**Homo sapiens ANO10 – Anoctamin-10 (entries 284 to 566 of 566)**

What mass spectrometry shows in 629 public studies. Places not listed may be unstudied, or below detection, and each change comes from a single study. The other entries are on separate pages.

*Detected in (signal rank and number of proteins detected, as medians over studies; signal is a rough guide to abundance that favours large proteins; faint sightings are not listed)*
- astrocytes (Homo sapiens with Human immunodeficiency virus 1 with Severe acute respiratory syndrome coronavirus 2)  rank 3200 of 5600 (1 study)
- ovarian tumor  rank 3700 of 7700 (2 studies, 3300 to 4200)
- colorectal tumor  rank 4300 of 10000 (1 study)
- SET-2 cells  rank 3300 of 5900 (1 study)
- astrocytes (Homo sapiens with Severe acute respiratory syndrome coronavirus 2)  rank 3200 of 5600 (1 study)
- KGN cells  rank 2900 of 4600 (2 studies, 2400 to 3400)
- HAP1 cells  rank 3600 of 7100 (5 studies, 2500 to 5500)
- iPSC-derived microglia  rank 3500 of 6700 (2 studies, 2700 to 4300)
- SH-SY5Y cells  rank 3900 of 8000 (8 studies, middle half 2700 to 4200)
- NCI-H292 cells  rank 3400 of 6000 (1 study)
- pancreas  rank 3200 of 5400 (2 studies, 3100 to 3200)
- articular chondrocytes  rank 3700 of 7200 (1 study)
- EA.hy926 cells  rank 3900 of 7900 (2 studies, 3300 to 4500)
- liver metastasis  rank 3700 of 7000 (1 study)
- MIA PaCa-2 cells  rank 3700 of 6900 (2 studies, 3200 to 4100)
- SW1990 cells  rank 3700 of 7000 (1 study)
- Ishikawa cells  rank 3700 of 6800 (1 study)
- exocrine pancreas  rank 3400 of 5800 (2 studies, 3100 to 3700)
- HEL cells  rank 3300 of 5500 (1 study)
- TIG-3 cells  rank 3600 of 6700 (1 study)
- BT-474 cells  rank 3900 of 7700 (2 studies, 3800 to 4100)
- microglia  rank 3800 of 7200 (1 study)
- SUM159PT cells  rank 3400 of 5600 (3 studies, 3300 to 4400)
- AGS cells  rank 3600 of 6500 (2 studies, 2300 to 5000)
- umbilical vein endothelial cells  rank 3500 of 5900 (3 studies, 3100 to 3700)
- kidney tubulointerstitium  rank 3700 of 6800 (1 study)
- sperm  rank 3200 of 5000 (3 studies, 2600 to 3300)
- dentate gyrus  rank 3200 of 4900 (1 study)
- OV231 cells  rank 3800 of 7200 (1 study)
- pancreatic stroma  rank 3300 of 5300 (1 study)
- cortical organoids  rank 3500 of 6100 (1 study)
- A375 cells  rank 4100 of 8000 (5 studies, 3200 to 5400)
- monocyte-derived macrophages  rank 3500 of 5800 (5 studies, 2500 to 4300)
- pancreatic tumor  rank 4200 of 8200 (2 studies, 3100 to 5300)
- Caco-2 cells  rank 3900 of 7100 (2 studies, 3100 to 4600)
- urothelial cells  rank 4000 of 7500 (1 study)
- HEK293T cells  rank 4000 of 7300 (15 studies, middle half 3400 to 4300)
- Calu-3 cells (Homo sapiens with Severe acute respiratory syndrome coronavirus 2)  rank 4000 of 7400 (3 studies, 2500 to 4200)
- prostate cancer organoids  rank 3900 of 7100 (1 study)
- urothelial cells (Homo sapiens with BK polyomavirus)  rank 4000 of 7500 (1 study)
- HEK293 cells  rank 3900 of 7100 (15 studies, middle half 3400 to 4700)
- iPSC-derived cardiac cells  rank 3900 of 6800 (1 study)
- COR-L24 cells  rank 4300 of 8500 (1 study)
- NCI-H1975 cells  rank 4200 of 7900 (1 study)
- iPSC-derived midbrain dopaminergic neurons  rank 3900 of 6800 (2 studies, 2800 to 5000)
- H441 cells  rank 4100 of 7700 (2 studies, 3800 to 4400)
- LNCaP cells  rank 3800 of 6300 (5 studies, 1800 to 5600)
- SKOV3-IP1 cells  rank 3800 of 6300 (1 study)
- N/TERT keratinocytes  rank 3200 of 4700 (1 study)
- iPSC-derived neural cells  rank 4300 of 8300 (1 study)
- tumor pericytes  rank 3500 of 5600 (1 study)
- HCT-15 cells  rank 3500 of 5400 (1 study)
- colon organoids  rank 4100 of 7500 (1 study)
- PSN1 cells  rank 4500 of 8900 (1 study)
- A549 cells (Homo sapiens with Human adenovirus C serotype 5)  rank 3600 of 5600 (1 study)
- trophectoderm-like cells  rank 4500 of 8600 (1 study)
- HaCaT cells  rank 4300 of 8100 (2 studies, 4200 to 4500)
- DKFZ-BT66 cells  rank 3700 of 5700 (1 study)
- cancer cell lines  rank 4000 of 6600 (1 study)
- GP2d cells  rank 4000 of 6700 (1 study)
- EGI-1 cells  rank 3700 of 5800 (1 study)
- THP-1 cells  rank 3900 of 6200 (2 studies, 3700 to 4000)
- colorectal cancer organoids  rank 3900 of 6400 (1 study)
- gastric cancer cell lines  rank 4200 of 7500 (1 study)
- HPNE cells  rank 3500 of 4900 (1 study)
- Jurkat cells  rank 4400 of 7800 (2 studies, 4300 to 4400)
- BLM cells  rank 4300 of 7700 (1 study)
- HaCaT cells (Homo sapiens with Human alphaherpesvirus 1)  rank 4000 of 6600 (1 study)
- LGG275 astrocytoma cells  rank 3600 of 5300 (1 study)
- iPSC-derived myoblasts  rank 3800 of 5700 (1 study)
- AsPC-1 cells  rank 4100 of 6700 (1 study)
- CD4+ T cells  rank 4400 of 7700 (1 study)
- brain organoids (Homo sapiens with Oropouche virus)  rank 3600 of 5200 (1 study)
- exocrine pancreas parenchyma  rank 3900 of 5900 (1 study)
- DU145 cells  rank 4000 of 6200 (2 studies, 4000 to 4100)
- HEK293 Flp-In cells  rank 4700 of 8400 (1 study)
- SW620 cells  rank 4300 of 6800 (1 study)
- CD8+ CAR-T cells  rank 4200 of 6400 (1 study)
- RKO cells  rank 4200 of 6500 (2 studies, 3900 to 4600)
- HT-29 cells  rank 5000 of 9100 (3 studies, 2300 to 5800)
- NALM-6 cells  rank 4800 of 8100 (1 study)
- A673 cells  rank 4200 of 6300 (1 study)
- MelJuSo cells  rank 4300 of 6700 (1 study)
- MCF7 and T47D cells  rank 4700 of 7400 (1 study)
- SK-MEL-147 cells  rank 4800 of 8000 (1 study)
- MOLT-4 cells  rank 4300 of 6100 (1 study)
- T-ALL cells  rank 4700 of 7500 (1 study)
- SNU-C5 cells (Homo sapiens with Escherichia coli)  rank 5200 of 9100 (1 study)
- pancreatic neuroendocrine neoplasm  rank 4600 of 7000 (1 study)
- T-REx-293 cells  rank 5200 of 8900 (1 study)
- SNU-C5 cells  rank 4900 of 8000 (1 study)
- TEX cells  rank 4500 of 6800 (1 study)
- KM12C cells  rank 4600 of 6800 (1 study)
- SK-MEL-2 cells  rank 5000 of 8000 (1 study)
- medulloblastoma  rank 5000 of 8200 (1 study)
- SNU-423 cells  rank 4500 of 6600 (1 study)
- medulloblastoma tumor  rank 5100 of 8300 (1 study)
- KBM-7 cells  rank 4900 of 7500 (1 study)
- QBI-293 cells  rank 4700 of 7000 (1 study)
- head and neck squamous cell carcinoma tumor  rank 5500 of 9200 (1 study)
- SEM cells  rank 5200 of 8100 (1 study)
- MD55A3 cells  rank 5000 of 7700 (1 study)
- leukemic stem/progenitor cells  rank 5100 of 7800 (1 study)
- iPSC-derived neuronal cells  rank 5000 of 7600 (1 study)
- MEL202 R625G-DEG cells  rank 5200 of 7900 (1 study)
- RC-K8 cells  rank 5200 of 7800 (1 study)
- mobilized peripheral blood CD34+ cells  rank 5400 of 8300 (1 study)
- iPSC-derived retinal pigment epithelium  rank 5200 of 7600 (1 study)
- A431 cells  rank 5400 of 7900 (1 study)
- iPSC-derived dopaminergic neurons  rank 6000 of 8800 (1 study)

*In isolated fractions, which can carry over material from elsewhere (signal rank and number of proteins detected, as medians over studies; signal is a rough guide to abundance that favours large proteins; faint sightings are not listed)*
- retinal pigment epithelium, mitochondria-enriched fraction  rank 200 of 4100 (1 study)
- HEK293T cells, REEP5-positive ER membrane vesicles  rank 370 of 3700 (1 study)
- fibroblasts, organelles (Homo sapiens with Murine respirovirus)  rank 600 of 6700 (1 study)
- fibroblasts, organelles  rank 600 of 6700 (1 study)
- MRC-5 cells, membranes  rank 400 of 2800 (1 study)
- myoblasts, membranes  rank 430 of 3000 (1 study)
- lung adenocarcinoma cell lines, membranes  rank 380 of 2200 (1 study)
- dermal fibroblasts, extracellular matrix  rank 340 of 1400 (1 study)
- metastatic melanoma tissue, extracellular vesicles  rank 760 of 6000 (1 study)
- adipocytes, mitochondria  rank 460 of 2000 (1 study)
- PC-3 cells, membranes  rank 770 of 4600 (1 study)
- HEK293T cells, SEC61b-positive ER membrane vesicles  rank 490 of 1700 (1 study)
- liver, low-speed pellet  rank 730 of 3600 (1 study)
- PNT2 cells, membranes  rank 690 of 3000 (1 study)
- fibroblasts, nucleus  rank 1000 of 6600 (1 study)
- brain white matter, myelin  rank 880 of 4600 (1 study)
- fibroblasts, nucleus (Homo sapiens with Murine respirovirus)  rank 1100 of 6600 (1 study)
- fibroblasts, mitochondria-enriched membranes  rank 740 of 3100 (1 study)
- engineered vascular tissue, ECM-enriched extract (guanidine)  rank 1400 of 7800 (1 study)
- cerebral cortex, microvessels  rank 1200 of 6100 (1 study)
- SHEP21N cells, membranes  rank 880 of 3200 (1 study)
- induced pluripotent stem cells, mitochondria-enriched membranes  rank 900 of 3300 (1 study)
- engineered vascular tissue, soluble extract  rank 1500 of 8100 (1 study)
- RPE1 cells, chromatin  rank 1300 of 4600 (1 study)
- spinal cord, synaptoneurosomes  rank 1400 of 5500 (1 study)
- glioblastoma cells, mitochondria-associated membranes  rank 1900 of 7500 (1 study)

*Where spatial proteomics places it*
- endoplasmic reticulum (UniProt gives cell membrane)  Flp-In 293 cells, MRC-5 cells, fibroblasts, U2OS cells, liver, HEK293 cells, SGBS adipocytes, iNeurons, CFBE41o- cells, A549 cells

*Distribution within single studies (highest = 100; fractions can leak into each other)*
- thyroid cancer cells 100, central nervous system cancer cell lines 84, biliary tract cancer cell lines 65, pleura cancer cell lines 64, down to haematopoietic and lymphoid cancer cell lines 28
- HCC1419 cells 100, T47D cells 76, MCF7 cells 59, BT-20 cells 55, down to MDA-MB-157 cells 41
- hepatocytes 100, hepatic stellate cells 40, liver sinusoidal endothelial cells 15, Kupffer cells 12
- foreskin fibroblasts 100, induced pluripotent stem cells 41, embryoid bodies 37
- induced pluripotent stem cells 100, RKO cells 34, HT-29 cells 20
- foreskin fibroblasts 100, embryonic stem cells 56, embryoid bodies 47
- foreskin fibroblasts 100, embryoid bodies 55, embryonic stem cells 51
- COG-LL-394h cells 100, COG-LL-356h cells 69, TALL-104 cells 62, Kasumi-2 cells 58, down to ALL-SIL cells 15
- SU.86.86 cells 100, KYSE-270 cells 64, COR-L24 cells 43, TT cells 7
- PNT2 cells membranes 100, Caco-2 cells membranes 36, SK-BR-3 cells membranes 22
- RPE1 cells 100, U2OS cells 53, HEK293T cells 37, HCT116 cells 15
- PLC/PRF/5 cells 100, SNU-387 cells 95, HLF cells 91, HuH-6 cells 83, down to Hep3B cells 25
- HPAC cells 100, PANC-1 cells 56, SW1990 cells 52, AsPC-1 cells 42, down to Panc 10.05 cells 2
- GAMG cells 100, U2OS cells 76, K562 cells 44, HepG2 cells 42, down to Jurkat cells 3
- PLC/PRF/5 cells 100, SNU-387 cells 94, HLF cells 91, Huh-6 cells 83, down to Hep3B cells 25
- GIN28 cells 100, GIN31 cells 68, GIN8 cells 64, astrocytes 47
- GIN31 cells membranes 100, GIN28 cells membranes 87, GIN8 cells membranes 45, astrocytes membranes 39
- fractions of neural stem cells: nucleus 100, whole 47, cytosol 36
- fractions of HEK293T cells: REEP5-positive ER membrane vesicles 100, microsomes 11, whole 4
- fractions of HEK293T cells: SEC61b-positive ER membrane vesicles 100, microsomes 18, whole 10
- fractions of MDA-MB-231 cells: large extracellular vesicles 100, motile vesicles 79, blebbisomes 58, small extracellular vesicles 4

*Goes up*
- 6 Gy irradiation (48 h) vs untreated, in PBRM1 knockout cells [human 1BR3-hTERT immortalized fibroblasts]: 1.4-fold (n=2)
- 3D culture vs 2D adherent culture, control shGFP cells [human A673 Ewing sarcoma cells]: 1.3-fold (n=3)
- osteogenic induction for 14 days vs growth medium (day 0), mock control cells [human ASC/TERT1 adipose-derived mesenchymal stem cells carrying an empty vector]: 3.7-fold (n=3)
- EBV infection (14 days) vs uninfected [primary B cells isolated from human peripheral blood and cultured]: 1.6-fold (n=3)
- EBV infection (28 days) vs uninfected [primary B cells isolated from human peripheral blood and cultured]: 3.3-fold (n=3)
- adipogenic differentiation (14 days) vs undifferentiated [human bone marrow-derived mesenchymal stromal cells expanded in culture]: 2.6-fold (n=5)
- doxycycline-induced EWSR1-FLI1 knockdown vs untreated [human CHLA-10 Ewing sarcoma cells with doxycycline-inducible EWSR1-FLI1 shRNA]: 2.9-fold (n=3)
- differentiated cells vs stem cells [differentiated epithelial cells of human colon organoids grown in vitro vs stem cells of human colon organoids grown in vitro]: 1.8-fold (n=3)
- Torin plus ATR inhibitor vs Torin alone [cultured human cells (FamC set)]: 1.7-fold (n=4)
- Torin plus ATR inhibitor vs Torin alone [cultured human cells (FamB set)]: 1.5-fold (n=4)
- neoplastic parenchyma vs histologically healthy acinar parenchyma [microdissected parenchymal regions of pancreas from pancreatic ductal adenocarcinoma patients]: 1.9-fold (n=9)
- chronic heat stress 39 °C for 4 days vs 37 °C, wild type [human HEK293T cells]: 1.6-fold (n=3)
- day 12 of HC3X differentiation vs day 0 undifferentiated [human induced pluripotent stem cells undergoing hepatogenic differentiation]: 1.7-fold (n=4)
- day 20 of HC3X differentiation vs day 0 undifferentiated [human induced pluripotent stem cells undergoing hepatogenic differentiation]: 2.4-fold (n=4)
- HNF4A DNA-binding domain deletion vs wild type, at day 9 [hepatic progenitor cells (day 9 of differentiation) derived from human embryonic stem cells]: 2.2-fold (n=4)
- HNF4A SUMO consensus motif mutant (K365R, D367A) vs wild type, at day 9 [hepatic progenitor cells (day 9 of differentiation) derived from human embryonic stem cells]: 2-fold (n=4)
- HNF4A DNA-binding domain deletion vs wild type, at day 16 [immature hepatocytes (day 16 of differentiation) derived from human embryonic stem cells]: 1.9-fold (n=4)
- simvastatin (25 µM, 48 h) vs vehicle control [human HepG2 cells]: quantified only in simvastatin (n=3, technical repeats)
- ionizing radiation-induced senescence vs proliferating cells [human hTERT RPE-1 retinal pigment epithelial cells]: 2.3-fold (n=4)
- replicative senescent vs proliferative, both ATP-supplemented [NP-40-insoluble fraction of human IMR90 lung fibroblasts]: 1.7-fold (n=4)
- replicative senescent vs proliferative, both ATP-supplemented [NP-40-soluble fraction of human IMR90 lung fibroblasts]: 1.6-fold (n=4)
- replicative senescent vs proliferative [total lysate of human IMR90 lung fibroblasts]: 1.6-fold (n=4)
- replicative senescence vs proliferative [human IMR90 lung fibroblasts]: 1.6-fold (n=4)
- replicative senescence vs proliferative, both treated with 8 uM Bortezomib for 4 h [human IMR90 lung fibroblasts]: 1.5-fold (n=4)
- induced hepatocytes vs iPSCs, both control [induced hepatocytes differentiated from human iPSCs in culture vs human induced pluripotent stem cells]: 2.1-fold (n=5)
- ATG12 knockout vs wild type [day-12 induced neurons derived from human H9 embryonic stem cells]: 1.6-fold (n=3)
- ATG12 knockout vs wild type [human H9 embryonic stem cell-derived induced neurons at day 20 of differentiation]: 1.6-fold (n=4)
- day 17 of differentiation vs day 0 [human induced pluripotent stem cells differentiated into keratinocytes in culture]: 1.9-fold (n=5)
- day 4 of differentiation vs day 0 iPSCs [human Ff-I01 iPSCs differentiated into hepatocyte-like cells in 2D culture]: 2.2-fold (n=2)
- day 7 of differentiation vs day 0 iPSCs [human Ff-I01 iPSCs differentiated into hepatocyte-like cells in 2D culture]: 3.2-fold (n=3)
- day 9 of differentiation vs day 0 iPSCs [human Ff-I01 iPSCs differentiated into hepatocyte-like cells in 2D culture]: 3.4-fold (n=3)
- day 11 of differentiation vs day 0 iPSCs [human Ff-I01 iPSCs differentiated into hepatocyte-like cells in 2D culture]: 5.2-fold (n=3); this study has 3 more such comparisons
- basal-out suspension culture vs Matrigel culture, both in differentiation medium for 6 days [human jejunal enteroids derived from adult stem cells]: 5.7-fold (n=4)
- apical-out suspension culture vs Matrigel culture, both in differentiation medium for 6 days [human jejunal enteroids derived from adult stem cells]: 14-fold (n=4)
- ATP6V1E1 knockdown vs non-targeting control [lysosomes isolated by Lyso-IP from human K562 CRISPRi cells (total lysosomal extract)]: 1.4-fold (n=3)
- LIN28A overexpression vs empty vector [human K562 cells stably transduced with a lentiviral vector]: 1.3-fold (n=3)
- 10 nM R1881 vs ethanol vehicle [human LNCaP cells grown in charcoal-stripped serum medium]: 1.7-fold (n=3)
- TGF-β1 (10 days) vs untreated [human MCF10A cells]: 1.9-fold (n=2)
- STARD7 shRNA knockdown vs control shRNA [human MCF7 breast cancer cells]: 1.6-fold (n=3)
- palbociclib (7 days) vs DMSO, in serum-containing medium [human MDA-MB-231 breast cancer cells]: 1.9-fold (n=2)
- palbociclib (7 days) vs DMSO, serum-free medium for the last 24 h [human MDA-MB-231 breast cancer cells]: 1.6-fold (n=3)
- DOT1L inhibitor plus EZH2 inhibitor vs DMSO [human OCI-Ly18 diffuse large B cell lymphoma cells]: 2.2-fold (n=4)
- BCL2 inhibitor (72 h) vs DMSO [human high-grade serous ovarian cancer cells]: 23-fold (n=3)
- MEK inhibitor (72 h) vs DMSO [human high-grade serous ovarian cancer cells]: 7-fold (n=3)
- day 59 duct-like organoids vs day 13 pancreatic progenitors [pancreatic cells differentiated in vitro from human embryonic stem cell line HUES8]: 1.5-fold (n=3)
- PC3 prostate cancer cells vs benign RWPE-1 cells, both in MEM [human PC3 prostate cancer cells vs human RWPE-1 benign prostate epithelial cells]: 3.2-fold (n=3)
- compound T (48 h) vs DMSO [human PC3 cells]: 1.6-fold (n=3)
- day 8 vs day 0 of neuronal induction, 2D culture [human ReNcell neural stem cells differentiated into neurons]: 2-fold (n=2)
- day 18 vs day 0 of neuronal induction, 2D culture [human ReNcell neural stem cells differentiated into neurons]: 2.2-fold (n=2)
- day 8 vs day 0 of neuronal induction, 3D culture [human ReNcell neural stem cells differentiated into neurons]: 1.4-fold (n=2)
- day 18 vs day 0 of neuronal induction, 3D culture [human ReNcell neural stem cells differentiated into neurons]: 1.6-fold (n=2)
- palbociclib alone (enlarged) vs palbociclib plus Torin1 for 6 days [human RPE1 cells arrested in G1 with palbociclib]: 1.5-fold (n=3)
- enlarged cells vs contact-inhibited cells, both in palbociclib for 6 days [human RPE1 cells arrested in G1 with palbociclib]: 1.3-fold (n=3)
- differentiation for 10 days vs undifferentiated, wild type [human SH-SY5Y neuroblastoma cells]: 1.8-fold (n=3)
- 2% DMSO vs N2B27 medium without DMSO [human naive pluripotent stem cells differentiated in 2D culture toward trophectoderm]: 1.7-fold
- 1 nM R1881 for 28 h vs DMSO [human VCaP prostate cancer cells after 2 days in hormone-deprived medium]: 1.6-fold (n=3)

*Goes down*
- 22Rv1 prostate cancer cells vs benign RWPE-1 cells, both in MEM [human 22Rv1 prostate cancer cells vs human RWPE-1 benign prostate epithelial cells]: 1.9-fold (n=3)
- SARS-CoV-2 infection vs mock [primary human brain astrocytes cultured from healthy cortical tissue]: 1.3-fold (n=3)
- HIV-1 and SARS-CoV-2 co-infection vs mock [primary human brain astrocytes cultured from healthy cortical tissue]: 1.4-fold (n=3)
- day 43 vs day 0 of differentiation [human cerebral organoids derived from stem cells]: 1.6-fold (n=4)
- day 70 vs day 0 of differentiation [human cerebral organoids derived from stem cells]: 1.6-fold (n=4)
- day 120 vs day 0 of differentiation [human cerebral organoids derived from stem cells]: 1.6-fold (n=4)
- colorectal cancer tumor vs adjacent normal tissue [colon tissue from colorectal cancer patients]: 1.6-fold (n=45)
- Plasmax vs DMEM culture medium [human CRL-1620 brain cancer cells]: quantified only in DMEM (n=3)
- Torin vs DMSO [cultured human cells (FamC set)]: 2.3-fold (n=4)
- Torin vs DMSO [cultured human cells (FamB set)]: 1.7-fold (n=4)
- 120 days of differentiation vs undifferentiated stem cells [human neocortex-derived neuroepithelial stem cell cultures]: 1.5-fold (n=2)
- ATP5MG-tFT expression vs no fusion protein [human HEK293 Flp-In T-REx cells]: quantified only in no fusion (n=4)
- 25 µM mitragynine (24 h) vs DMSO vehicle [human HT-29 colorectal adenocarcinoma cells]: quantified only in vehicle control (n=5)
- dengue virus 2 infection vs mock, in empty-vector control cells [human Huh7.5 hepatoma cells transduced with lentivirus]: 2.2-fold (n=5)
- day 4 vs day 0 of neuronal differentiation [H9 human embryonic stem cells differentiating into induced neurons by NGN2 induction]: 1.3-fold (n=2)
- day 6 vs day 0 of neuronal differentiation [H9 human embryonic stem cells differentiating into induced neurons by NGN2 induction]: 1.4-fold (n=2)
- iPSC 201B7 vs parental dermal fibroblasts [human induced pluripotent stem cells 201B7 vs human dermal fibroblasts HDF1388 in culture]: 2.7-fold (n=3)
- day 3 of neuronal differentiation vs undifferentiated iPSCs [human KOLF2.1J iPSCs differentiated into neurons in culture]: 1.6-fold (n=5)
- chronic BRAF-inhibitor resistant vs parental, both DMSO-treated [human K029A melanoma cells]: 1.7-fold (n=3)
- imatinib-resistant ImR vs parental K562, both drug-free [human K562 chronic myeloid leukemia cells and their imatinib-resistant derivative ImR]: 1.4-fold (n=4)
- dexamethasone plus spironolactone 10 µM vs solvent control [human MM1.S multiple myeloma cells]: 1.6-fold (n=4)
- 3D culture vs 2D culture [human SK-HEP-1 hepatocellular carcinoma cells]: 1.6-fold (n=4)
- VZV infection (48 h) vs uninfected [human SK-N-BE2 neuroblastoma cells]: 1.7-fold (n=12)
- MZ1-resistant vs parental [human SUM159 breast cancer cells]: 2.1-fold (n=4)

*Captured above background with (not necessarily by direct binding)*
- FLAG-SPSB1 pull-down vs empty vector pull-down [anti-FLAG pull-downs from human 293FT cells]: quantified only in SPSB1 bait (n=4)
- x-alk-TA probe with UV vs without UV [neutravidin pull-downs of clicked probe-labeled proteins from human epithelial cancer cells]: 16-fold (n=4)
- CD47 pull-down vs control vector [anti-HA pull-downs from human glioblastoma cells]: 3.1-fold (n=3)
- FAM134C homodimer pull-down vs Venus fragments alone [anti-GFP pull-downs from human HEK293T cells transiently expressing split-Venus fragments]: quantified only in FAM134C homodimer (n=3)
- FAM134B BiCAP pull-down vs control vector pull-down [anti-GFP BiCAP pull-downs from human HEK293T cells co-expressing V1 and V2 constructs]: 32-fold (n=3)
- FAM134B BiCAP pull-down vs control vector pull-down, both with Torin 1 [anti-GFP BiCAP pull-downs from human HEK293T cells co-expressing V1 and V2 constructs]: 34-fold (n=3)
- SFB-FAM134B pull-down vs SFB-empty pull-down, both with non-targeting siRNA [pull-downs of SFB-tagged proteins from human HEK293T cells]: quantified only in FAM134B NT (n=3)
- PLD3-FLAG pull-down vs untagged PLD3 control [anti-FLAG pull-downs from human HEK293T cells co-expressing PLD3 and FICD]: quantified only in PLD3-FLAG bait (n=3)
- ER-tag anti-HA IP vs control-tag IP [human HEK293T cells expressing EMC3-mScarlet epitope-tag constructs]: quantified only in ER IP (n=3)
- TurboID-TMEM120A vs TurboID-NES [streptavidin pull-downs from ER membrane fractions of human HEK293T cells treated with oleic acid]: 18-fold (n=3)
- IRE1α-TurboID vs V5-TurboID control, both with DMSO [streptavidin pull-downs of biotinylated proteins from human HMC-1.2 mast cell leukemia cells expressing IRE1α-TurboID vs streptavidin pull-downs of biotinylated proteins from human HMC-1.2 mast cell leukemia cells expressing V5-TurboID]: quantified only in IRE1a DMSO (n=3)
- mEGFP-SEC22B pull-down vs mEGFP alone pull-down [GFP-Trap pull-downs from lentivirally transduced human HUVECs]: 19-fold (n=3)
- 673A-Ald probe pull-down vs DMSO no-probe control [streptavidin pull-downs from human cells with doxycycline-induced NRAS Q61R expression after 14 days of senescence induction]: 2.8-fold (n=4)
- probe 1 vs Navtemadlin alone without probe [streptavidin-enriched proteins from human SJSA-1 cells photo-crosslinked with clickable probes]: quantified only in Probe 1 (n=4)
- probe 2 vs Navtemadlin alone without probe [streptavidin-enriched proteins from human SJSA-1 cells photo-crosslinked with clickable probes]: quantified only in Probe 2 (n=4)
- OB-b3 probe (1 µM) vs null probe (20 µM) [biotin-azide Neutravidin pull-downs of photo-crosslinked probe-labelled proteins from human SJSA-1 cells]: quantified only in OB-b3 probe (n=4)
- OP-1 probe (10 µM) vs null probe (20 µM) [biotin-azide Neutravidin pull-downs of photo-crosslinked probe-labelled proteins from human SJSA-1 cells]: quantified only in OP-1 probe (n=4)
- OB-b3 probe vs parent compound OB-b alone [streptavidin-type (NeutrAvidin) enrichment of probe-labelled proteins from human SJSA-1 cells]: quantified only in probe (n=4)
- probe PP-2 vs parent compound without probe [biotin-neutravidin enrichments of photo-crosslinked, clicked proteins from human SJSA-1 osteosarcoma cells]: quantified only in probe (n=4)
- APEX2-ULK1-K46I vs APEX2 alone, both tethered to mitochondria [APEX2 proximity-labelling streptavidin pull-downs from human U2OS Flp-In T-REx cells expressing mitochondria-anchored FRB-FIS1]: quantified only in ULK1 K46I (n=3)

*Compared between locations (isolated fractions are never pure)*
- embryonal carcinoma cells vs foreskin fibroblasts [Homo sapiens]: quantified only in Fibroblasts (n=3)
- blood outgrowth endothelial cells vs umbilical vein endothelial cells, both untreated [Homo sapiens]: 2.3-fold higher (n=3)
- density fraction 4 (endo-lysosomal-enriched EVs) vs fraction 1 (plasma membrane-enriched EVs) [extracellular vesicles isolated by density gradient from postmortem brain tissue of individuals with Alzheimer's disease]: 2.5-fold higher (n=8)
- density fraction 7 (mitochondria-enriched EVs) vs fraction 4 (endo-lysosomal-enriched EVs) [extracellular vesicles isolated by density gradient from postmortem brain tissue of individuals with Alzheimer's disease]: 1.6-fold higher (n=8)
- density fraction 8 vs fraction 1 [extracellular vesicles isolated by density gradient from postmortem brain tissue of individuals with Alzheimer's disease]: 3-fold higher (n=5)
- milk fat globule membrane fraction vs intact milk fat globules [washed milk fat globules from human breast milk]: 2.5-fold higher (n=12)
- cancer-associated fibroblasts vs cancer cell lines [Homo sapiens]: 3.8-fold higher (n=3)
- membrane/organelle fraction vs cytosol, resting cells [Homo sapiens CD4+ T cells]: 4.1-fold higher (n=3)
- isolated cerebral vessels vs bulk cortical tissue [cortical brain tissue of healthy adult humans]: 23-fold higher (n=4)
- embryonic stem cells vs foreskin fibroblasts [Homo sapiens]: quantified only in Fibroblasts (n=3)
- fibroblasts vs embryonic stem cells [Homo sapiens]: 3.4-fold higher (n=3)
- fibroblasts vs iPSCs [Homo sapiens]: 2.4-fold higher (n=3)
- foreskin fibroblasts vs H9 embryonic stem cells [Homo sapiens]: 1.8-fold higher (n=3)
- foreskin fibroblasts vs HS980 embryonic stem cells [Homo sapiens]: 1.9-fold higher (n=3)
- immortalized HCMEC/D3 cells vs primary HBMVEC [Homo sapiens]: 1.7-fold lower (n=3)
- microsomes vs cell lysate [human HEK293T cells expressing cleavable epitope-tagged REEP5]: 2.5-fold higher (n=3)
- microsomes vs cell lysate [human HEK293T cells expressing cleavable epitope-tagged SEC61b]: 1.8-fold higher (n=3)
- HT-29 cells vs iPSCs [Homo sapiens]: 4.9-fold lower (n=3)
- liver sinusoidal endothelial cells vs hepatocytes [Homo sapiens]: 5.7-fold lower (n=3)
- low-density vs normal-density neutrophils, both from G-CSF-treated donors [Homo sapiens]: 2.3-fold lower (n=6)
- MoVes vs small EVs [extracellular vesicles from human MDA-MB-231 breast cancer cells]: 20-fold higher (n=3)
- nucleus vs whole cell input [human neural stem cells]: 2.1-fold higher (n=4)
- nucleus vs cytosol [human neural stem cells]: 2.8-fold higher (n=4)
- RKO cells vs iPSCs [Homo sapiens]: 2.9-fold lower (n=3)
- extruded nanovesicles vs whole cell lysate [Homo sapiens trophectoderm stem cells]: 2.1-fold higher (n=5)